PER64 (Peroxidase 64) in Arabidopsis thaliana [Q43872]

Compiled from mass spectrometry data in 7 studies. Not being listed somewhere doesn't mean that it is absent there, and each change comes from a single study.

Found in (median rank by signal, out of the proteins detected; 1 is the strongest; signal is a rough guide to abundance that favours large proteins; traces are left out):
- root | rank 3000 of 6600 (5 studies, 1600 to 4600)

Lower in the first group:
- 72 h white light vs 0 h (etiolated) — whole seedlings of Arabidopsis thaliana Col-0 grown 3 days in the dark — 2.4× (n=3)
- 96 h white light vs 0 h (etiolated) — whole seedlings of Arabidopsis thaliana Col-0 grown 3 days in the dark — 2.8× (n=3)

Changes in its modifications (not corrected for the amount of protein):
- K79 ubiquitination (K-ε-GG) (Q43872): dexamethasone (10 µM, 6 h, VND7 induction) vs mock, in VND7-VP16-GR line — 10-day-old Arabidopsis thaliana seedlings — quantified only in VND7 DEX (n=4)